# Effect of brefeldin A on the gamma1-COP proximity interactome in mouse P19 cells

Gamma1-COP fused to the biotin ligase ultraID was expressed in mouse P19 cells lacking the endogenous protein, and cells were treated with brefeldin A or left untreated before 4 h of biotin labelling. Brefeldin A blocks GBF1, the exchange factor that activates the small GTPase Arf1 at the Golgi, so coatomer can no longer bind membranes and stays in the cytosol. Comparing the two conditions separates neighbours that gamma1-COP meets on Golgi membranes from those it meets in the cytosol.

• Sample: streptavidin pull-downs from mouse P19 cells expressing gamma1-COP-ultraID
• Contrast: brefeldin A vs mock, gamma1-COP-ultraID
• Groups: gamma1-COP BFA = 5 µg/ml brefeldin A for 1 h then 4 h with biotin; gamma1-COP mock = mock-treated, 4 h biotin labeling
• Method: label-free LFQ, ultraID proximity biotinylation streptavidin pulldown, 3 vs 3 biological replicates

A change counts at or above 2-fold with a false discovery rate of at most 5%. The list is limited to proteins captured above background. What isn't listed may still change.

Of 216 proteins tested, 2 were higher and 19 lower in “gamma1-COP BFA” than in “gamma1-COP mock”.

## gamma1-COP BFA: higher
• Rab3gap2 [Q8BMG7] | 2.1x
• Map7d3 [A2AEY4] | 2.1x

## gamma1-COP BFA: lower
• Golgb1 [E9PVZ8] | 35x
• Gcc1 [Q9D4H2] | 17x
• Emd [O08579] | 6.3x
• Copa [Q8CIE6] | 5.5x
• Arcn1 [Q5XJY5] | 4.7x
• Copb2 [O55029] | 3.4x
• Scyl3 [Q9DBQ7] | 2.7x
• Rcc2 [Q8BK67] | 2.4x
• Gbf1 [Q6DFZ1] | 2.2x

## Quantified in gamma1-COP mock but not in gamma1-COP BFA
• Arfgap2 [Q99K28] | 3/3 replicates
• Scyl1 [Q9EQC5] | 3/3 replicates
• Tmf1 [B9EKI3] | 3/3 replicates
• Gosr1 [O88630] | 3/3 replicates
• Stx5 [Q8K1E0] | 3/3 replicates
• Arfgap1 [Q9EPJ9] | 3/3 replicates
• Trip11 [E9Q512] | 3/3 replicates
• Atp7a [Q64430] | 3/3 replicates
• Gcc2 [Q8CHG3] | 3/3 replicates
• Scfd1 [Q8BRF7] | 3/3 replicates

Proteins lost after brefeldin A include Golgi-membrane partners: golgins (Golgb1, Gcc1, Gcc2, Trip11, Tmf1), the SNAREs Stx5 and Gosr1 with Scfd1, ArfGAP1 and ArfGAP2, and GBF1 itself. Other coatomer subunits are also recovered less, consistent with reduced coat assembly on membranes. The fusion protein itself was recovered at somewhat lower levels after treatment, which may contribute to the smaller decreases.